FXN – Frataxin, mitochondrial, Sus scrofa

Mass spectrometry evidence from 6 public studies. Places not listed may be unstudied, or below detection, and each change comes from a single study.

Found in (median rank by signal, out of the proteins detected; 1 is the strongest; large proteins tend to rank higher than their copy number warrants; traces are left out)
• liver: rank 2000 of 5600 (1 study)
• heart left ventricle: rank 1600 of 3500 (1 study)
• pancreatic ductal organoids: rank 3300 of 8300 (1 study)
• skeletal muscle: rank 2000 of 3000 (1 study)
• pancreas: rank 4300 of 6900 (1 study)

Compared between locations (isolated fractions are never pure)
• gastrointestinal mucus of adult pig; jejunum vs proximal colon: 1.5-fold higher (n=3)